## Isocitrate dehydrogenase (IDH1) in Canis lupus [F1PZA1]

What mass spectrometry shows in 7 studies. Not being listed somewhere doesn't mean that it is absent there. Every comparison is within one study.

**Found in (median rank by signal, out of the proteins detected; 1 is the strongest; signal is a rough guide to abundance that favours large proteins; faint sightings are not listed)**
- mammary tumor: rank 520 of 2000 (1 study)
- SI-6 cells (Canis lupus familiaris with Influenza A virus): rank 500 of 1300 (1 study)
- MDCK cells (Canis lupus familiaris with Influenza A virus): rank 580 of 1300 (1 study)
- endothelial colony-forming cells: rank 1700 of 7200 (1 study)

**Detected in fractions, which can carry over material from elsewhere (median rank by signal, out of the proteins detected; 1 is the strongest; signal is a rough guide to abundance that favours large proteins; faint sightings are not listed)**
- jejunum, mucus: rank 160 of 3500 (1 study)
- duodenum, mucus: rank 160 of 3300 (1 study)
- ileum, mucus: rank 160 of 3100 (1 study)
- proximal colon, mucus: rank 320 of 3200 (1 study)
- cecum, mucus: rank 380 of 2700 (1 study)
- distal colon, mucus: rank 440 of 3600 (1 study)
- dog uterine stromal cells, extracellular vesicles: rank 470 of 2200 (1 study)

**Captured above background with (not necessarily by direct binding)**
- Pals1-APEX2-EGFP (0 min) vs NES-APEX2 control [streptavidin pull-downs of APEX2 proximity-labelled proteins from MDCK-II cells]: 2.3-fold (n=4)

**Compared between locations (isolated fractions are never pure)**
- SEC fraction 3 (EV-enriched) vs intact CSF [pooled cerebrospinal fluid from dogs]: 18-fold higher (n=3)
- SEC fraction 3 vs SEC fraction 5 [pooled cerebrospinal fluid from dogs]: 58-fold higher (n=3)